Pseudomonas putida KT2440 strain 2595 in culture tubes: 48 h versus 8 h of culture (1 to 290 of 581)

Whole cells of Pseudomonas putida strain 2595, a derivative of KT2440, were sampled from tube cultures at 48 and at 8 hours. Over this span a batch culture moves from exponential growth into stationary phase. The samples come from a study developing an isoprenol-responsive biosensor for strain engineering.

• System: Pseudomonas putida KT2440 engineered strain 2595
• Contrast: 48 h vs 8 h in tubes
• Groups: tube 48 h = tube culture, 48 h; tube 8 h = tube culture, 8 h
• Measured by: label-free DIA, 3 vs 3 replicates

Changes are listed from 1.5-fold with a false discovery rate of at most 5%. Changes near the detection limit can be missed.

Of 2032 proteins tested, 296 were higher and 285 lower in “tube 48 h” than in “tube 8 h”.

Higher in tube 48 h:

| gene name | accession | name | factor |
| --- | --- | --- | --- |
| cioB | Q88E18 | Ubiquinol oxidase subunit II, cyanide insensitive | 38-fold |
| fadB2x | Q88KS5 | 3-hydroxyacyl-CoA dehydrogenase FadB2x | 33-fold |
| PP_4513 | Q88EF2 | Selenoprotein | 32-fold |
| PP_0367 | Q88QW7 | Pyrroloquinoline quinone biosynthesis protein PqqE | 31-fold |
| PP_3230 | Q88HX3 | Phosphoribosyl transferase domain protein | 26-fold |
| PP_2216 | Q88KS3 | Acyl-CoA dehydrogenase family protein | 25-fold |
| PP_2476 | Q88K17 | Alcohol dehydrogenase, zinc-containing | 21-fold |
| PP_0536 | Q88QF8 | Hemerythrin-like domain-containing protein | 18-fold |
| PP_2007 | Q88LC8 | P-47-related protein | 16-fold |
| PP_5258 | Q88CC3 | Aldehyde dehydrogenase family protein | 15-fold |
| pobA | Q88H28 | 4-hydroxybenzoate hydroxylase | 14-fold |
| hpd | Q88HC7 | 4-hydroxyphenylpyruvate dioxygenase | 14-fold |
| fumC-1 | Q88PA6 | Fumarate hydratase class II | 14-fold |
| PP_4619 | Q88E49 | Maleylacetoacetate isomerase, putative | 14-fold |
| PP_4032 | Q88FQ5 | Outer membrane lipoprotein Blc, putative | 14-fold |
| bkdB | Q88EQ0 | 2-oxoisovalerate dehydrogenase, lipoamide acyltransferase component | 13-fold |
| PP_2907 | Q88IU2 | DNA-binding response regulator | 13-fold |
| PP_4855 | Q88DH0 | Osmotically-inducible lipoprotein OsmE | 13-fold |
| PP_5257 | Q88CC4 | Oxidoreductase, FAD-binding | 12-fold |
| algZ | Q88EJ2 | Alginate biosynthesis transcriptional activator | 12-fold |
| PP_4528 | Q88ED7 | Transcriptional regulator | 12-fold |
| osmC | Q88RP0 | Osmotically inducible protein OsmC | 12-fold |
| mdh | Q88Q44 | Probable malate dehydrogenase | 11-fold |
| PP_3156 | Q88I45 | Universal stress protein family | 11-fold |
| PP_3834 | Q88G91 | non-specific serine/threonine protein kinase | 11-fold |
| PP_0354 | Q88QY0 | CBS domain protein | 11-fold |
| PP_2959 | Q88IP0 | Alkyl hydroperoxide reductase AhpD | 10-fold |
| PP_3402 | Q88HF7 | DUF1652 domain-containing protein | 9.8-fold |
| pcaT | Q88N38 | Dicarboxylate MFS transporter | 9.7-fold |
| PP_2745 | Q88JA4 | Universal stress protein family | 9.1-fold |
| pcaG | Q88E13 | Protocatechuate 3,4-dioxygenase, alpha subunit | 9.1-fold |
| PP_1748 | Q88M27 | Osmoprotectant NAGGN system M42 family peptidase | 9.1-fold |
| PP_2722 | Q88JC7 | Hemerythrin-like domain-containing protein | 8.9-fold |
| PP_3290 | Q88HR3 | Universal stress protein family | 8.8-fold |
| PP_4617 | Q88E51 | Leucine dehydrogenase | 8.7-fold |
| PP_3234 | Q88HW9 | Heat shock protein, HSP20 family | 8-fold |
| katE | Q88RL4 | Catalase | 7.9-fold |
| PP_3289 | Q88HR4 | Acetyltransferase, GNAT family | 7.8-fold |
| PP_4421 | Q88EN3 | Aminotransferase, class III | 7.7-fold |
| PP_2006 | Q88LC9 | Protein OrfX2/OrfX3/P47 domain-containing protein | 7.2-fold |
| PP_4620 | Q88E48 | Fumarylacetoacetase | 7-fold |
| PP_3291 | Q88HR2 | Metallo-beta-lactamase family protein | 7-fold |
| PP_4363 | Q88EU0 | Sensor histidine kinase/response regulator | 7-fold |
| PP_4836 | Q88DI9 | Copper chaperone PCu(A)C | 6.5-fold |
| ndh | Q88Q70 | NADH dehydrogenase | 6.4-fold |
| PP_4856 | Q88DG9 | Bacterioferritin, putative | 6.4-fold |
| PP_2474 | Q88K19 | Glutathione S-transferase family protein | 6.2-fold |
| PP_0383 | Q88QV1 | Tryptophan 2-monooxygenase, putative | 6.2-fold |
| lpdV | Q88EP9 | Dihydrolipoyl dehydrogenase | 6.1-fold |
| PP_3288 | Q88HR5 | Universal stress protein family | 6.1-fold |
| mmsA-2 | Q88E01 | Methylmalonate semialdehyde dehydrogenase | 6-fold |
| PP_0085 | Q88RP4 | DUF883 domain-containing protein | 6-fold |
| rlmM | Q88L23 | Ribosomal RNA large subunit methyltransferase M | 5.8-fold |
| PP_3237 | Q88HW6 | Universal stress protein family | 5.7-fold |
| PP_4554 | Q88EB2 | Activator of Hsp90 ATPase homologue 1/2-like C-terminal domain-containing protein | 5.7-fold |
| PP_0797 | Q88PQ1 | DUF2383 domain-containing protein | 5.6-fold |
| PP_4581 | Q88E85 | Amidotransferase | 5.5-fold |
| PP_4065 | Q88FM4 | 3-methylcrotonyl-CoA carboxylase, beta subunit, putative | 5.5-fold |
| PP_1934 | Q88LJ7 | Uncharacterized protein | 5.5-fold |
| fadAx | Q88KS4 | 3-ketoacyl-CoA thiolase | 5.4-fold |
| PP_3071 | Q88IC8 | Acetoacetyl-CoA synthetase, putative | 5.4-fold |
| PP_1503 | Q88MR6 | DUF4398 domain-containing protein | 5.3-fold |
| PP_1879 | Q88LQ0 | Uncharacterized protein | 5.3-fold |
| PP_5144 | Q88CN6 | NRDE family protein | 5.3-fold |
| PP_3232 | Q88HX1 | Acetyltransferase, GNAT family | 5.2-fold |
| PP_1814 | Q88LW3 | DUF2897 family protein | 5.2-fold |
| mmsB | Q88E02 | 3-hydroxyisobutyrate dehydrogenase | 5.1-fold |
| PP_1502 | Q88MR7 | OmpA family protein | 5.1-fold |
| PP_5094 | Q88CT6 | Pyridoxal phosphate homeostasis protein | 5-fold |
| PP_0091 | Q88RN8 | Lipoprotein, putative | 4.9-fold |
| PP_4067 | Q88FM2 | Acetyl-CoA carboxylase, biotin carboxylase, putative | 4.4-fold |
| PP_4066 | Q88FM3 | Enoyl-CoA hydratase, putative | 4.4-fold |
| PP_2491 | Q88K02 | ThiJ/PfpI family protein | 4.4-fold |
| PP_2492 | Q88K01 | Butanol dehydrogenase, NADH-dependent, putative | 4.2-fold |
| PP_1504 | Q88MR5 | Pilin assembly protein | 4.1-fold |
| phoQ | Q88NM0 | Histidine kinase | 4.1-fold |
| PP_4737 | Q88DT2 | D-lactate dehydrogenase, putative | 4.1-fold |
| prpD | Q88KF2 | 2-methylcitrate dehydratase | 4.1-fold |
| PP_3236 | Q88HW7 | Lipoprotein OprI, putative | 4.1-fold |
| lldD | Q88DT3 | L-lactate dehydrogenase | 4.1-fold |
| lctP | Q88DT4 | L-lactate transporter | 4.1-fold |

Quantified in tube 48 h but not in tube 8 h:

| gene | accession | protein | replicates detected |
| --- | --- | --- | --- |
| PP_4504 | Q88EG1 | LTXXQ domain protein | 3/3 |
| PP_0201 | Q88RD1 | YbaK/aminoacyl-tRNA synthetase-associated domain-containing protein | 3/3 |
| PP_2887 | Q88IW2 | Catalase-related peroxidase | 3/3 |
| PP_1273 | Q88ND9 | Multidrug efflux MFS outer membrane protein, putative | 3/3 |
| PP_1272 | Q88NE0 | Multidrug efflux MFS membrane fusion protein, putative | 3/3 |
| PP_2793 | Q88J56 | Acyl-CoA dehydrogenase family protein | 3/3 |
| PP_2723 | Q88JC6 | Oxidoreductase, short chain dehydrogenase/reductase family | 3/3 |
| PP_3294 | Q88HQ9 | Universal stress protein family | 3/3 |
| sodA | Q88PA4 | Superoxide dismutase | 3/3 |
| PP_1662 | Q88MB2 | Uncharacterized protein | 3/3 |
| PP_3238 | Q88HW5 | Transcriptional regulator PyrR, putative | 3/3 |
| PP_3444 | Q88HB6 | Glyoxalase family protein | 3/3 |
| PP_3542 | Q88H23 | DUF3203 domain-containing protein | 3/3 |
| PP_3767 | Q88GF7 | Uncharacterized protein | 3/3 |
| gcdH | Q88RH2 | Glutaryl-CoA dehydrogenase | 3/3 |
| fpvA | Q88F81 | Outer membrane ferripyoverdine receptor | 3/3 |
| PP_2792 | Q88J57 | DUF6285 domain-containing protein | 3/3 |
| PP_0353 | Q88QY1 | Exonuclease | 3/3 |
| PP_4858 | Q88DG7 | Phage infection protein | 3/3 |
| pfpI | Q88JC4 | Protease PfpI | 3/3 |
| oprB-1 | Q88P34 | Porin B | 3/3 |
| kdpA | Q88FD7 | Potassium-transporting ATPase potassium-binding subunit | 3/3 |
| ku | Q88HU8 | Non-homologous end joining protein Ku | 3/3 |
| aroQ1 | Q88QD4 | 3-dehydroquinate dehydratase 1 | 3/3 |
| PP_2680 | Q88JG9 | Aldehyde dehydrogenase family protein | 3/3 |
| wecB | Q88LW6 | UDP-N-acetylglucosamine 2-epimerase | 3/3 |
| PP_2326 | Q88KG4 | Universal stress protein family | 3/3 |
| PP_3998 | Q88FT4 | Glutathione S-transferase domain protein | 3/3 |
| PP_3292 | Q88HR1 | Uncharacterized protein | 3/3 |
| PP_3260 | Q88HU3 | DNA ligase, ATP-dependent, putative | 3/3 |
| PP_4575 | Q88E91 | Urea amidolyase-related protein | 3/3 |
| PP_3153 | Q88I48 | Carboxypeptidase regulatory-like domain-containing protein | 3/3 |
| PP_3148 | Q88I53 | Glutamine synthetase, putative | 3/3 |
| PP_3147 | Q88I54 | Periplasmic polyamine-binding protein, putative | 3/3 |
| PP_4222 | Q88F76 | SyrP protein, putative | 3/3 |
| PP_2478 | Q88K15 | Isoquinoline 1-oxidoreductase, beta subunit, putative | 3/3 |
| PP_4523 | Q88EE2 | Agmatinase, putative | 3/3 |
| PP_3651 | Q88GR7 | Sensor histidine kinase/response regulator | 3/3 |
| PP_1269 | Q88NE3 | Universal stress protein family | 3/3 |
| PP_0484 | Q88QK6 | Major facilitator family transporter | 3/3 |
| PP_3738 | Q88GI4 | Transcriptional regulator VanR, putative | 3/3 |
| PP_2368 | Q88KC2 | Oxidoreductase, aldo/keto reductase family | 3/3 |
| PP_1946 | Q88LI6 | Oxidoreductase, short chain dehydrogenase/reductase family | 3/3 |
| PP_2888 | Q88IW1 | ECF sigma factor PrtI, putative | 3/3 |
| PP_0429 | Q88QQ9 | Oxidoreductase, short chain dehydrogenase/reductase family | 3/3 |
| PP_4214 | Q88F84 | Aminotransferase, class V | 3/3 |
| PP_3269 | Q88HT4 | Stress-induced protein | 3/3 |
| PP_3316 | Q88HN7 | Chaperone-associated ATPase, putative | 3/3 |

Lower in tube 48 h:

| gene | accession | protein | factor |
| --- | --- | --- | --- |
| PP_1246 | Q88NG3 | Conserved domain protein | 230-fold |
| PP_3783 | Q88GE1 | Syringomycin biosynthesis enzyme 2 | 100-fold |
| PP_3379 | Q88HH8 | Epimerase KguE, putative | 41-fold |
| rpoS | Q88ME8 | RNA polymerase sigma factor RpoS | 41-fold |
| PP_2052 | Q88L83 | Hydrolase, haloacid dehalogenase-like family | 36-fold |
| PP_2130 | Q88L07 | Soluble lytic transglycosylase, putative | 36-fold |
| kguK | Q88HH9 | 2-ketogluconate kinase | 34-fold |
| PP_0804 | Q88PP4 | Protein secretion ABC efflux system, permease and ATP-binding protein | 30-fold |
| arsC-1 | Q88MC8 | Arsenate reductase | 28-fold |
| PP_0693 | Q88Q05 | Chromosome partitioning protein ParA | 25-fold |
| PP_5353 | Q88C30 | Tim44-like domain-containing protein | 23-fold |
| fis | Q88DK4 | DNA-binding protein Fis | 22-fold |
| PP_3781 | Q88GE3 | Oxygen-independent Coproporphyrinogen III oxidase family protein | 17-fold |
| PP_1209 | Q88NJ8 | Cold-shock domain family protein | 16-fold |
| PP_1786 | Q88LZ0 | Glycosyl transferase, putative | 15-fold |
| alr | Q88GJ9 | Broad specificity amino-acid racemase | 15-fold |
| fdhE | Q88QJ9 | Protein FdhE homolog | 12-fold |
| PP_3707 | Q88GL4 | DUF6602 domain-containing protein | 12-fold |
| dppA | Q88PG8 | Dipeptide ABC transporter, periplasmic dipeptide-binding protein | 11-fold |
| PP_3383 | Q88HH5 | Gluconate dehydrogenase, putative | 9.9-fold |
| PP_4886 | Q88DE1 | Hcp1 family type VI secretion system effector | 8.7-fold |
| rlmN | Q88PK0 | Dual-specificity RNA methyltransferase RlmN | 8.6-fold |
| ttcA | Q88MD2 | tRNA-cytidine(32) 2-sulfurtransferase | 8.5-fold |
| recQ | Q88EE9 | ATP-dependent DNA helicase RecQ | 8.5-fold |
| argC2 | P59308 | N-acetyl-gamma-glutamyl-phosphate reductase 2 | 8.1-fold |
| PP_4377 | Q88ES6 | Flagellin FlaG, putative | 8.1-fold |
| rmlC | Q88LZ4 | dTDP-4-dehydrorhamnose 3,5-epimerase | 7.9-fold |
| PP_3785 | Q88GD9 | Uncharacterized protein | 7.4-fold |
| PP_5057 | Q88CX3 | Peptidase, M23/M37 family | 7.3-fold |
| lipA | Q88DM5 | Lipoyl synthase | 7.1-fold |
| mexD | Q88J31 | Multidrug efflux RND transporter MexD | 7-fold |
| PP_4362 | Q88EU1 | HPt domain-containing protein | 6.9-fold |
| fliS | Q88ES8 | Flagellar biosynthetis protein FliS | 6.7-fold |
| PP_2182 | Q88KV7 | ProQ/FinO domain-containing protein | 6.5-fold |
| PP_0154 | Q88RH5 | Acetyl-CoA hydrolase/transferase family protein | 6.4-fold |
| PP_3706 | Q88GL5 | ATP-grasp fold RimK-type domain-containing protein | 6.3-fold |
| PP_4959 | Q88D68 | Sensory box protein/response regulator | 6-fold |
| PP_1087 | Q88NW6 | Outer membrane protein, OmpA family | 5.9-fold |
| PP_1207 | Q88NK0 | HIT domain-containing protein | 5.8-fold |
| PP_0868 | Q88PI2 | Glycine betaine/carnitine/choline ABC transporter, ATP-binding protein, putative | 5.7-fold |
| PP_3788 | Q88GD6 | Non-ribosomal peptide synthetase, putative | 5.7-fold |
| mexC | Q88J32 | Multidrug efflux RND membrane fusion protein MexC | 5.7-fold |
| PP_2448 | Q88K44 | Gamma-glutamylputrescine oxidase | 5.6-fold |
| PP_3931 | Q88FZ5 | Transporter, sodium/sulfate symporter family | 5.4-fold |
| nadA | Q88NH8 | Quinolinate synthase A | 5.2-fold |
| PP_1245 | Q88NG4 | SH3b domain-containing protein | 5.1-fold |
| oprJ | Q88J30 | Outer membrane protein OprJ | 4.7-fold |
| PP_4305 | Q88EZ5 | Periplasmic thiosulfate-binding protein | 4.6-fold |
| anr | Q88F34 | Transcriptional regulator Anr | 4.4-fold |
| PP_0841 | Q88PK9 | Rrf2 family protein | 4.3-fold |
| PP_1111 | Q88NU3 | Synthetase, putative | 4.2-fold |
| bglX | Q88N13 | Periplasmic beta-glucosidase | 4.1-fold |
| benA | Q88I40 | Benzoate dioxygenase, alpha subunit | 4-fold |
| ftsH | Q88DV1 | ATP-dependent zinc metalloprotease FtsH | 4-fold |
| recA | Q88ME4 | Protein RecA | 4-fold |
| mutL | Q88DD1 | DNA mismatch repair protein MutL | 3.9-fold |
| PP_1370 | Q88N46 | Glycosyl transferase, group 1 family protein | 3.9-fold |
| PP_1658 | Q88MB6 | Nucleoprotein/polynucleotide-associated enzyme | 3.8-fold |
| PP_0657 | Q88Q41 | Amino acid ABC transporter, periplasmic amino acid-binding protein, putative | 3.8-fold |
| motA | Q88EW6 | Flagellar motor protein MotA | 3.7-fold |
| fruA | Q88PQ3 | Phosphotransferase system, fructose-specific IIBC component | 3.7-fold |
| kguD | Q88HI1 | 2-ketogluconate 6-phosphate reductase | 3.7-fold |
| PP_1099 | Q88NV5 | Cold-shock domain family protein | 3.7-fold |
| PP_0913 | Q88PD7 | Imelysin-like domain-containing protein | 3.6-fold |
| PP_2206 | Q88KT3 | Peptidase, U32 family | 3.6-fold |
| PP_3382 | Q88HH6 | Gluconate dehydrogenase cytochrome c subunit, putative | 3.6-fold |
| PP_5378 | Q88C05 | Cytochrome c family protein | 3.6-fold |
| PP_3720 | Q88GK1 | NAD(P)H quinone oxidoreductase, putative | 3.6-fold |
| PP_0855 | Q88PJ5 | Ancillary SecYEG translocon subunit | 3.5-fold |
| gnuK | Q88HE4 | Gluconokinase | 3.4-fold |
| PP_0245 | Q88R88 | S1 RNA binding domain protein | 3.4-fold |
| PP_0283 | Q88R51 | Amino acid ABC transporter, ATP-binding protein | 3.3-fold |
| xanA | Q88LZ9 | Phosphomannomutase | 3.3-fold |
| dnaB | Q88DF2 | Replicative DNA helicase | 3.2-fold |
| nrdB | Q88NN0 | Ribonucleoside-diphosphate reductase subunit beta | 3.2-fold |
| PP_2036 | Q88L99 | Dihydrodipicolinate synthase, putative | 3.2-fold |
| cheA | Q88EW4 | Histidine kinase | 3.2-fold |
| PP_3384 | Q88HH4 | Gluconate 2-dehydrogenase gamma subunit | 3.1-fold |
| fliD | Q88ES7 | Flagellar hook-associated protein 2 | 3.1-fold |
| mqo2 | Q88NF9 | Probable malate:quinone oxidoreductase 2 | 3.1-fold |

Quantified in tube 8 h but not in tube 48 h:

| gene name | accession | protein name | replicates detected |
| --- | --- | --- | --- |
| PP_3786 | Q88GD8 | Aminotransferase | 3/3 |
| PP_2874 | Q88IX5 | Uncharacterized protein | 3/3 |
| glgA | Q88FN9 | Glycogen synthase | 3/3 |
| PP_4100 | Q88FJ5 | Transcriptional regulator, Cro/CI family | 3/3 |
| PP_1792 | Q88LY4 | Glycosyl transferase, group 2 family protein | 3/3 |
| bioB | Q88QX2 | Biotin synthase | 3/3 |
| PP_4669 | Q88DZ9 | OmpA family protein | 3/3 |
| gcvP1 | Q88P65 | Glycine dehydrogenase (decarboxylating) 1 | 3/3 |
| PP_2432 | Q88K59 | Oxygen-insensitive NAD(P)H nitroreductase | 3/3 |
| PP_1153 | Q88NQ2 | Lipoprotein, putative | 3/3 |
| PP_1789 | Q88LY7 | Hydrolase, haloacid dehalogenase-like family | 3/3 |
| PP_0884 | Q88PG6 | Dipeptide ABC transporter, periplasmic peptide-binding protein | 3/3 |
| trhO | Q88M17 | tRNA uridine(34) hydroxylase | 3/3 |
| PP_1795 | Q88LY1 | Uncharacterized protein | 3/3 |
| PP_3699 | Q88GM2 | Uncharacterized protein | 3/3 |
| cobJ | Q88DJ9 | Precorrin-3B C17-methyltransferase | 3/3 |
| PP_0563 | Q88QD1 | Response regulator | 3/3 |
| PP_1958 | Q88LH4 | Uncharacterized protein | 3/3 |
| ilvA-1 | Q88HB4 | L-threonine dehydratase | 3/3 |
| PP_3497 | Q88H64 | Peptidase, U32 family | 3/3 |
| phaG | O85207 | (R)-3-hydroxydecanoyl-ACP:CoA transacylase | 3/3 |
| PP_4921 | Q88DA6 | Transporter, NCS1 nucleoside transporter family | 3/3 |
| ftsK | Q88FS8 | DNA translocase FtsK | 3/3 |
| PP_2016 | Q88LB9 | DUF2797 domain-containing protein | 3/3 |
| PP_0318 | Q88R16 | DUF904 domain-containing protein | 3/3 |
| PP_1212 | Q88NJ5 | Conserved domain protein | 3/3 |
| PP_1793 | Q88LY3 | Glycosyl transferase, group 2 family protein | 3/3 |
| PP_4018 | Q88FR5 | Acetyltransferase, GNAT family | 3/3 |
| PP_1020 | Q88P33 | Putative glucose-6-phosphate 1-epimerase | 3/3 |
| PP_2387 | Q88KA3 | SGNH/GDSL hydrolase family protein | 3/3 |
| PP_0251 | Q88R82 | Phosphatidic acid phosphatase type 2/haloperoxidase domain-containing protein | 3/3 |
| PP_2195 | Q88KU4 | Periplasmic polyamine-binding protein, putative | 3/3 |
| rarD-3 | Q88GE8 | RarD protein | 3/3 |
| PP_4804 | Q88DM1 | Lipoprotein, rare lipoprotein A family | 3/3 |
| PP_3610 | Q88GV7 | DNA alkylation repair protein | 3/3 |
| moaA | Q88E69 | GTP 3',8-cyclase | 3/3 |
| PP_4535 | Q88ED0 | DUF3732 domain-containing protein | 3/3 |
| PP_1959 | Q88LH3 | Uncharacterized protein | 3/3 |
| PP_1400 | Q88N16 | Dicarboxylate MFS transporter | 3/3 |
| PP_3631 | Q88GT6 | Signal transduction protein | 3/3 |
| PP_0488 | Q88QK2 | Oxidoreductase, short chain dehydrogenase/reductase family | 3/3 |
| PP_1921 | Q88LL0 | Restriction endonuclease type IV Mrr domain-containing protein | 3/3 |
| PP_1500 | Q88MR9 | Lipoprotein, putative | 3/3 |
| PP_1822 | Q88LV5 | GST N-terminal domain-containing protein | 3/3 |
| PP_4177 | Q88FC1 | Pirin family protein | 3/3 |
| folK-2 | Q88DX0 | 2-amino-4-hydroxy-6-hydroxymethyldihydropteridine pyrophosphokinase | 3/3 |
| PP_3779 | Q88GE5 | Transcriptional regulator, LysR family | 3/3 |
| PP_0673 | Q88Q25 | Uncharacterized protein | 3/3 |
| PP_4533 | Q88ED2 | Mechanosensing system component YbdG | 3/3 |
| mltB | Q88DM0 | Membrane-bound lytic murein transglycosylase B | 3/3 |
| PP_0694 | Q88Q04 | Chromosome partitioning protein | 3/3 |
| PP_1717 | Q88M57 | Uncharacterized protein | 3/3 |
| PP_3191 | Q88I11 | Threonine dehydratase family protein | 3/3 |
| ssuE | Q88R97 | FMN reductase (NADPH) | 3/3 |
| dnaQ | Q88FF6 | DNA polymerase III, epsilon subunit | 3/3 |
| PP_2258 | Q88KN2 | Sensory box protein | 3/3 |
| flgI | Q88ES0 | Flagellar P-ring protein | 3/3 |
| fliF | Q88ET4 | Flagellar M-ring protein | 3/3 |
| ruvB | Q88NJ0 | Holliday junction branch migration complex subunit RuvB | 3/3 |
| PP_3174 | Q88I28 | Oxidoreductase, putative | 3/3 |
| PP_1531 | Q88MP0 | Glutathione-dependent thiol reductase | 3/3 |
| cmoB | Q88MX8 | tRNA U34 carboxymethyltransferase | 3/3 |
| fliL | Q88EU4 | Flagellar protein FliL | 3/3 |
| PP_2220 | Q88KS0 | C4-type zinc finger protein, DksA/TraR family | 3/3 |
| PP_3377 | Q88HI0 | 2-ketogluconate transporter, putative | 3/3 |
| PP_1119 | Q88NT5 | UPF0225 protein PP_1119 | 3/3 |
| PP_5209 | Q88CH2 | Flagellar protein FliL | 3/3 |
| maf-1 | Q88PB4 | dTTP/UTP pyrophosphatase | 3/3 |
| PP_2170 | Q88KW9 | Chorismate mutase family protein | 3/3 |
| PP_2389 | Q88KA1 | YqcI/YcgG family protein | 3/3 |
| PP_1834 | Q88LU3 | Ankyrin domain protein | 3/3 |
| hmp | Q88PP0 | Flavohemoprotein | 3/3 |
| PP_3598 | Q88GW9 | gamma-glutamyl-gamma-aminobutyrate hydrolase | 3/3 |
| PP_3133 | Q88I68 | Oxidoreductase, putative | 3/3 |
| PP_2450 | Q88K42 | GTP pyrophosphokinase | 3/3 |
| ggt-1 | Q88H30 | Gamma-glutamyltransferase | 3/3 |
| PP_4897 | Q88DD0 | N-acetylmuramoyl-L-alanine amidase | 3/3 |
| benC | Q88I38 | Benzoate dioxygenase, ferredoxin reductase component | 3/3 |
| PP_3239 | Q88HW4 | Tn4652, cointegrate resolution protein T, putative | 3/3 |
| PP_1707 | Q88M67 | D-isomer specific 2-hydroxyacid dehydrogenase family protein | 3/3 |
| PP_1313 | Q88N99 | Transcriptional regulator, AraC family | 3/3 |

Both subunits of the cyanide-insensitive terminal oxidase (CioA, CioB) rise, along with fatty acid beta-oxidation enzymes such as FadB2x and aromatic catabolism enzymes (PobA, hpd, a maleylacetoacetate isomerase). The 2-ketogluconate utilisation proteins KguK and KguE and a putative gluconate dehydrogenase fall steeply, as do Fis and the sigma factor RpoS.